**PA14_11310, Putative ABC transporter, ATP-binding protein in Pseudomonas aeruginosa [A0A0H2ZFV2]**

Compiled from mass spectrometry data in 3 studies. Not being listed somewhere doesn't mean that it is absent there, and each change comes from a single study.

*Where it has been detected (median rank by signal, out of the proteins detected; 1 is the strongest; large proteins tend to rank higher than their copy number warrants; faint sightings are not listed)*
• cultured cells  rank 2500 of 4400 (1 study)

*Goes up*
• Pseudomonas aeruginosa PA14 cells grown in metal-replete chemically defined medium; 10 µM calprotectin vs untreated: 20× (n=5)
• Pseudomonas aeruginosa PA14 liquid cultures; 6 h vs 1 h of growth: 1.6× (n=4)

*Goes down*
• Pseudomonas aeruginosa UCBPP-PA14 cells in MOPS minimal medium; nutrient-replete growth vs 48 h nitrogen starvation: 1.6× (n=4)